== Protein changes in human MIA PaCa-2 pancreatic cancer cells treated with hydroxychloroquine ==

Hydroxychloroquine is a weak base that accumulates in lysosomes and other acidic compartments, raising their pH and blocking the final, degradative step of autophagy. Human MIA PaCa-2 pancreatic cancer cells were treated with hydroxychloroquine, at 20 μM according to the study, or with the water vehicle, and whole-cell proteomes were compared by label-free mass spectrometry.

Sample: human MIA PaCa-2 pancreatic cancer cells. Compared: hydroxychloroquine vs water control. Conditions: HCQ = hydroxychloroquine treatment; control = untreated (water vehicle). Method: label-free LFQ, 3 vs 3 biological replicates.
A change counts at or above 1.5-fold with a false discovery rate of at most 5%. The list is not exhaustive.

Of 5190 proteins compared, 156 were higher and 41 lower in “HCQ” than in “control”.

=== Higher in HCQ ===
- USP3 – Ubiquitin carboxyl-terminal hydrolase 3 [3.3-fold, 3/3 agree]
- APLP2 – Amyloid beta precursor like protein 2 [2.3-fold, 3/3 agree]
- FDFT1 – Squalene synthase [2-fold, 3/3 agree]
- URM1 – Ubiquitin-related modifier 1 [1.7-fold, 3/3 agree]
- APP – Amyloid-beta precursor protein [1.6-fold, 3/3 agree]

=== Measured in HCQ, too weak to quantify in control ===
- ATRIP – ATR-interacting protein [3/3 replicates]
- MXRA7 – Matrix-remodeling-associated protein 7 [3/3 replicates]
- KIF20B – Kinesin-like protein KIF20B [3/3 replicates]
- ARHGEF11 – Rho guanine nucleotide exchange factor 11 [3/3 replicates]
- ARL6IP1 – ADP-ribosylation factor-like protein 6-interacting protein 1 [3/3 replicates]
- CAMSAP3 – Calmodulin-regulated spectrin-associated protein 3 [3/3 replicates]
- NBEAL2 – Neurobeachin-like protein 2 [3/3 replicates]
- FCHSD1 – F-BAR and double SH3 domains protein 1 [3/3 replicates]
- ITM2B – Integral membrane protein 2B [3/3 replicates]
- NDUFA4 – Cytochrome c oxidase subunit NDUFA4 [3/3 replicates]
- EPM2AIP1 – EPM2A-interacting protein 1 [3/3 replicates]
- HIGD2A – HIG1 domain family member 2A, mitochondrial [3/3 replicates]
- SQLE – Squalene monooxygenase [3/3 replicates]
- FANCB – Fanconi anemia group B protein [3/3 replicates]
- FAM32A – Protein FAM32A [3/3 replicates]
- TPD52L1 – Tumor protein D53 [3/3 replicates]
- DOP1B – Protein DOP1B [3/3 replicates]
- PROSER2 – Proline and serine-rich protein 2 [3/3 replicates]
- MRPL54 – Large ribosomal subunit protein mL54 [3/3 replicates]
- IFI30 – Gamma-interferon-inducible lysosomal thiol reductase [3/3 replicates]
- IGF1R – Insulin-like growth factor 1 receptor [3/3 replicates]
- BLOC1S5 – Biogenesis of lysosome-related organelles complex 1 subunit 5 [3/3 replicates]
- HDAC7 – Histone deacetylase 7 [3/3 replicates]
- TBC1D4 – TBC1 domain family member 4 [3/3 replicates]
- GOLPH3 – Golgi phosphoprotein 3 [3/3 replicates]
- POLR3B – DNA-directed RNA polymerase III subunit RPC2 [3/3 replicates]
- FAM107B – Protein FAM107B [3/3 replicates]
- COX6C – Cytochrome c oxidase subunit 6C [3/3 replicates]
- MLYCD – Malonyl-CoA decarboxylase, mitochondrial [3/3 replicates]
- JAK1 – Tyrosine-protein kinase JAK1 [3/3 replicates]
- RSRC1 – Serine/Arginine-related protein 53 [3/3 replicates]
- CDC37L1 – Hsp90 co-chaperone Cdc37-like 1 [3/3 replicates]
- KDM5C – Lysine-specific demethylase 5C [3/3 replicates]
- ORC1 – Origin recognition complex subunit 1 [3/3 replicates]
- ITM2C – Integral membrane protein 2C [3/3 replicates]
- BEND3 – BEN domain-containing protein 3 [3/3 replicates]
- DDHD1 – Phospholipase DDHD1 [3/3 replicates]
- ZNF121 – Zinc finger protein 121 [3/3 replicates]
- MED18 – Mediator of RNA polymerase II transcription subunit 18 [3/3 replicates]
- UQCC3 – Ubiquinol-cytochrome-c reductase complex assembly factor 3 [3/3 replicates]
- MRPS5 – Small ribosomal subunit protein uS5m [3/3 replicates]
- MTERF4 – Transcription termination factor 4, mitochondrial [3/3 replicates]
- SMIM12 – Small integral membrane protein 12 [3/3 replicates]
- TMUB2 – Transmembrane and ubiquitin-like domain-containing protein 2 [3/3 replicates]
- GABPB1 – GA-binding protein subunit beta-1 [3/3 replicates]
- CERCAM – Inactive glycosyltransferase 25 family member 3 [3/3 replicates]
- CHML – Rab proteins geranylgeranyltransferase component A 2 [3/3 replicates]
- SGPP1 – Sphingosine-1-phosphate phosphatase 1 [3/3 replicates]
- FAM20B – Glycosaminoglycan xylosylkinase [3/3 replicates]
- MSRB2 – Methionine-R-sulfoxide reductase B2, mitochondrial [3/3 replicates]
- CACUL1 – CDK2-associated and cullin domain-containing protein 1 [3/3 replicates]
- MICA – MHC class I polypeptide-related sequence A [3/3 replicates]
- IFT81 – Intraflagellar transport protein 81 homolog [3/3 replicates]
- GOSR1 – Golgi SNAP receptor complex member 1 [3/3 replicates]
- WDSUB1 – WD repeat, SAM and U-box domain-containing protein 1 [3/3 replicates]
- R3HDM4 – R3H domain-containing protein 4 [3/3 replicates]
- EAPP – E2F-associated phosphoprotein [3/3 replicates]
- BCL9L – B-cell CLL/lymphoma 9-like protein [3/3 replicates]
- NEK3 – Serine/threonine-protein kinase Nek3 [3/3 replicates]
- TMEM131 – Transmembrane protein 131 [3/3 replicates]
- ARID4B – AT-rich interactive domain-containing protein 4B [3/3 replicates]
- TGS1 – Trimethylguanosine synthase [3/3 replicates]
- TCF3 – Transcription factor E2-alpha [3/3 replicates]
- ENGASE – Cytosolic endo-beta-N-acetylglucosaminidase [3/3 replicates]
- MAML1 – Mastermind-like protein 1 [3/3 replicates]
- STYX – Serine/threonine/tyrosine-interacting protein [3/3 replicates]
- MED10 – Mediator of RNA polymerase II transcription subunit 10 [3/3 replicates]
- ZNF316 – Zinc finger protein 316 [3/3 replicates]
- SETD2 – Histone-lysine N-methyltransferase SETD2 [3/3 replicates]
- TBC1D10A – TBC1 domain family member 10A [3/3 replicates]
- SH3KBP1 – SH3 domain-containing kinase-binding protein 1 [3/3 replicates]
- LPIN3 – Phosphatidate phosphatase LPIN3 [3/3 replicates]
- XPA – DNA repair protein complementing XP-A cells [3/3 replicates]
- NCOR2 – Nuclear receptor corepressor 2 [3/3 replicates]
- TRERF1 – Transcriptional-regulating factor 1 [3/3 replicates]
- SGK1 – Serine/threonine-protein kinase Sgk1 [3/3 replicates]
- BMP2K – BMP-2-inducible protein kinase [3/3 replicates]
- FNDC3B – Fibronectin type III domain-containing protein 3B [3/3 replicates]
- TVP23B/TVP23C – Golgi apparatus membrane protein TVP23 homolog B [3/3 replicates]
- MRM1 – rRNA methyltransferase 1, mitochondrial [3/3 replicates]
- SLC25A36 – Solute carrier family 25 member 36 [3/3 replicates]
- PTPN9 – Tyrosine-protein phosphatase non-receptor type 9 [3/3 replicates]
- CDIPT – CDP-diacylglycerol--inositol 3-phosphatidyltransferase [3/3 replicates]
- ANKRD27 – Ankyrin repeat domain-containing protein 27 [3/3 replicates]
- RNF7 – RING-box protein 2 [3/3 replicates]
- ZNHIT3 – Zinc finger HIT domain-containing protein 3 [3/3 replicates]
- XYLB – Xylulose kinase [3/3 replicates]
- LATS1 – Serine/threonine-protein kinase LATS1 [3/3 replicates]
- AKAP10 – A-kinase anchor protein 10, mitochondrial [3/3 replicates]
- MGRN1 – E3 ubiquitin-protein ligase MGRN1 [3/3 replicates]
- DMXL2 – DmX-like protein 2 [3/3 replicates]
- SCNM1 – Sodium channel modifier 1 [3/3 replicates]
- FANCD2 – Fanconi anemia group D2 protein [3/3 replicates]
- CNOT6/CNOT6L – CCR4-NOT transcription complex subunit 6 [3/3 replicates]
- TNRC6B – Trinucleotide repeat-containing gene 6B protein [3/3 replicates]
- PMS1 – PMS1 protein homolog 1 [3/3 replicates]
- TNFRSF10A – Tumor necrosis factor receptor superfamily member 10A [3/3 replicates]
- TXNL4B – Thioredoxin-like protein 4B [3/3 replicates]
- SERINC1 – Serine incorporator 1 [3/3 replicates]
- ARL13B – ADP-ribosylation factor-like protein 13B [3/3 replicates]
- FAM184B – Protein FAM184B [3/3 replicates]
- ABCB8 – Mitochondrial potassium channel ATP-binding subunit [3/3 replicates]
- MAP3K2 – Mitogen-activated protein kinase kinase kinase 2 [3/3 replicates]
- THEM4 – Acyl-coenzyme A thioesterase THEM4 [3/3 replicates]
- DDX11 – ATP-dependent DNA helicase DDX11 [3/3 replicates]
- DSTYK – Dual serine/threonine and tyrosine protein kinase [3/3 replicates]
- EEIG1 – Early estrogen-induced gene 1 protein [3/3 replicates]
- PEX13 – Peroxisomal membrane protein PEX13 [3/3 replicates]
- VANGL1 – Vang-like protein 1 [3/3 replicates]
- CLMN – Calmin [3/3 replicates]
- LENG1 – Leukocyte receptor cluster member 1 [3/3 replicates]
- FBXO3 – F-box only protein 3 [3/3 replicates]
- MAD2L2 – Mitotic spindle assembly checkpoint protein MAD2B [3/3 replicates]
- PRR14 – Proline-rich protein 14 [3/3 replicates]
- MTFR1 – Mitochondrial fission regulator 1 [3/3 replicates]
- AFG1L – AFG1-like ATPase [3/3 replicates]
- NCAPH2 – Condensin-2 complex subunit H2 [3/3 replicates]
- ELL – RNA polymerase II elongation factor ELL [3/3 replicates]
- LZTFL1 – Leucine zipper transcription factor-like protein 1 [3/3 replicates]
- MAU2 – MAU2 chromatid cohesion factor homolog [3/3 replicates]
- MTMR2 – Phosphatidylinositol-3,5-bisphosphate 3-phosphatase MTMR2 [3/3 replicates]
- VPS8 – Vacuolar protein sorting-associated protein 8 homolog [3/3 replicates]
- VRK2 – Serine/threonine-protein kinase VRK2 [3/3 replicates]
- KLC4 – Kinesin light chain 4 [3/3 replicates]
- RFXANK – DNA-binding protein RFXANK [3/3 replicates]
- ZNF644 – Zinc finger protein 644 [3/3 replicates]
- IFI16 – Gamma-interferon-inducible protein 16 [3/3 replicates]
- SIPA1L3 – Signal-induced proliferation-associated 1-like protein 3 [3/3 replicates]
- MUL1 – Mitochondrial ubiquitin ligase activator of NFKB 1 [3/3 replicates]
- ZDHHC20 – Palmitoyltransferase ZDHHC20 [3/3 replicates]
- SUMF1 – Formylglycine-generating enzyme [3/3 replicates]
- CUX1 – Homeobox protein cut-like 1 [3/3 replicates]
- TTC5 – Tetratricopeptide repeat protein 5 [3/3 replicates]
- NCOA4 – Nuclear receptor coactivator 4 [3/3 replicates]
- ALG11 – GDP-Man:Man(3)GlcNAc(2)-PP-Dol alpha-1,2-mannosyltransferase [3/3 replicates]
- L3HYPDH – Trans-3-hydroxy-L-proline dehydratase [3/3 replicates]
- MAPKAP1 – Target of rapamycin complex 2 subunit MAPKAP1 [3/3 replicates]
- LONRF2 – LON peptidase N-terminal domain and RING finger protein 2 [3/3 replicates]
- SPG11 – Spatacsin [3/3 replicates]
- SGF29 – SAGA-associated factor 29 [3/3 replicates]
- GDAP1 – Ganglioside-induced differentiation-associated protein 1 [3/3 replicates]
- ZNF131 – Zinc finger protein 131 [3/3 replicates]
- NAA16 – N-alpha-acetyltransferase 16, NatA auxiliary subunit [3/3 replicates]
- SDCCAG8 – Serologically defined colon cancer antigen 8 [3/3 replicates]
- AGPAT2 – 1-acyl-sn-glycerol-3-phosphate acyltransferase beta [3/3 replicates]
- GSTCD – Glutathione S-transferase C-terminal domain-containing protein [3/3 replicates]
- VRK3 – Serine/threonine-protein kinase VRK3 [3/3 replicates]
- STK11 – Serine/threonine-protein kinase STK11 [3/3 replicates]
- ZBTB7B – Zinc finger and BTB domain-containing protein 7B [3/3 replicates]
- C6orf89 – Bombesin receptor-activated protein C6orf89 [3/3 replicates]
- GGACT – Gamma-glutamylaminecyclotransferase [3/3 replicates]

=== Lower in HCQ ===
- VDAC1 – Non-selective voltage-gated ion channel VDAC1 [2.3-fold, 3/3 agree]
- SARM1 – NAD(+) hydrolase SARM1 [2.2-fold, 3/3 agree]
- LAMTOR3 – Ragulator complex protein LAMTOR3 [2.2-fold, 3/3 agree]
- PUM3 – Pumilio homolog 3 [2.1-fold, 3/3 agree]
- CHCHD3 – MICOS complex subunit MIC19 [2.1-fold, 3/3 agree]
- MTX2 – Metaxin-2 [2.1-fold, 3/3 agree]
- FLOT2 – Flotillin-2 [2.1-fold, 3/3 agree]
- HK1 – Hexokinase-1 [2.1-fold, 3/3 agree]
- TOMM22 – Mitochondrial import receptor subunit TOM22 homolog [2.1-fold, 3/3 agree]
- VDAC3 – Non-selective voltage-gated ion channel VDAC3 [2.1-fold, 3/3 agree]
- H3C1/H3-4/H3-5 – Histone H3.1 [2-fold, 3/3 agree]
- VDAC2 – Non-selective voltage-gated ion channel VDAC2 [2-fold, 3/3 agree]
- MTCH2 – Mitochondrial carrier homolog 2 [2-fold, 3/3 agree]
- HK2 – Hexokinase-2 [1.9-fold, 3/3 agree]
- GHITM – Growth hormone-inducible transmembrane protein [1.9-fold, 3/3 agree]
- PHB1 – Prohibitin 1 [1.9-fold, 3/3 agree]
- FLOT1 – Flotillin-1 [1.8-fold, 3/3 agree]
- RBM19 – Probable RNA-binding protein 19 [1.8-fold, 3/3 agree]
- GLB1 – Beta-galactosidase [1.8-fold, 3/3 agree]
- H2BC21/H2BC3/H2BC17 – Histone H2B type 2-E [1.7-fold, 3/3 agree]
- STOML2 – Stomatin-like protein 2, mitochondrial [1.7-fold, 3/3 agree]
- NOP56 – Nucleolar protein 56 [1.7-fold, 3/3 agree]
- POLR2D – DNA-directed RNA polymerase II subunit RPB4 [1.7-fold, 3/3 agree]
- THOC6 – THO complex subunit 6 [1.7-fold, 3/3 agree]
- NOP58 – Nucleolar protein 58 [1.7-fold, 3/3 agree]
- SLC25A12 – Electrogenic aspartate/glutamate antiporter SLC25A12, mitochondrial [1.7-fold, 3/3 agree]
- PPAN – Suppressor of SWI4 1 homolog [1.7-fold, 3/3 agree]
- UQCRB – Cytochrome b-c1 complex subunit 7 [1.6-fold, 3/3 agree]
- CTSZ – Cathepsin Z [1.6-fold, 3/3 agree]
- ANXA2/ANXA2P2 – Annexin A2 [1.6-fold, 3/3 agree]

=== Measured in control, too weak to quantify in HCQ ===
- SLC25A32 – Solute carrier family 25 member 32 [3/3 replicates]
- COX6A1 – Cytochrome c oxidase subunit 6A1, mitochondrial [3/3 replicates]
- DNAJC19 – Mitochondrial import inner membrane translocase subunit TIM14 [3/3 replicates]
- DYNC2LI1 – Cytoplasmic dynein 2 light intermediate chain 1 [3/3 replicates]
- SPEN – Msx2-interacting protein [3/3 replicates]
- SYNE2 – Nesprin-2 [3/3 replicates]
- LAMTOR4 – Ragulator complex protein LAMTOR4 [3/3 replicates]
- DDA1 – DET1- and DDB1-associated protein 1 [3/3 replicates]
- LAMTOR2 – Ragulator complex protein LAMTOR2 [3/3 replicates]
- SMG6 – Telomerase-binding protein EST1A [3/3 replicates]
- MRPL33 – Large ribosomal subunit protein bL33m [3/3 replicates]

Many of the proteins that fall belong to the mitochondrial outer membrane and its contact sites, including all three VDAC channels, TOMM22, metaxin-2, MTCH2 and the VDAC-bound hexokinases HK1 and HK2. Other decreases involve lipid-raft flotillins, lysosome-anchored Ragulator subunits (LAMTOR2, 3 and 4) and nucleolar ribosome-biogenesis factors such as NOP56 and NOP58. Among the increases are the cholesterol-synthesis enzymes squalene synthase and squalene monooxygenase, together with APP and APLP2, membrane proteins that are normally turned over in the endolysosomal system.